tssC1 – Type VI secretion system sheath protein TssC1, Pseudomonas aeruginosa

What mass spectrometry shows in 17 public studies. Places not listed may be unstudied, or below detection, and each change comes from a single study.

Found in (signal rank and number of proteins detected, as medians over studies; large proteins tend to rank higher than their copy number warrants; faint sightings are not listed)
* cultured cells (Pseudomonas aeruginosa with Pseudomonas phage phiKZ) [rank 370 of 3000 (2 studies, 310 to 430)]
* cultured cells [rank 410 of 2600 (10 studies, middle half 310 to 480)]
* intracellular in epithelial cells (Pseudomonas aeruginosa with Homo sapiens) [rank 780 of 4200 (1 study)]
* cultured cells (Pseudomonas aeruginosa with Pseudomonas phage WCHPA-P1) [rank 760 of 3400 (1 study)]

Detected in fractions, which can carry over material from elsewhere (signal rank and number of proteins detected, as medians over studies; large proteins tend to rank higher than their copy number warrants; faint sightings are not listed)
* cultured cells, extracellular vesicles [rank 270 of 1200 (1 study)]
* cultured cells, membranes [rank 430 of 2000 (2 studies, 120 to 740)]
* cultured cells, soluble fraction [rank 570 of 2200 (1 study)]

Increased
* carbenicillin (4 h) vs untreated 4 h control [Pseudomonas aeruginosa clinical isolate LESB58 grown in cation-adjusted Mueller-Hinton broth]: 3.9x (n=4)
* carbenicillin (4 h) vs untreated 4 h control [Pseudomonas aeruginosa clinical isolate LESlike1 grown in cation-adjusted Mueller-Hinton broth]: 7.1x (n=4)

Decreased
* oxaborole-resistant mutant 5 vs wild type [Pseudomonas aeruginosa cultured in LB medium to early stationary phase]: 1.9x (n=4)
* oxaborole-resistant mutant 7 vs wild type [Pseudomonas aeruginosa cultured in LB medium to early stationary phase]: 1.9x (n=4)
* oxaborole-resistant mutant 11 vs wild type [Pseudomonas aeruginosa cultured in LB medium to early stationary phase]: 2x (n=4)

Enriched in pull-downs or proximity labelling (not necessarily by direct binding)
* heme probe IW39 vs DMSO, cells grown in minimal medium [probe-labelled, biotin-enriched proteins from Pseudomonas aeruginosa PAO1 cells]: 2.7x (n=4)
* heme probe IW02 vs DMSO [probe-labelled, biotin-enriched proteins from Pseudomonas aeruginosa PAO1 cells]: 2x (n=4)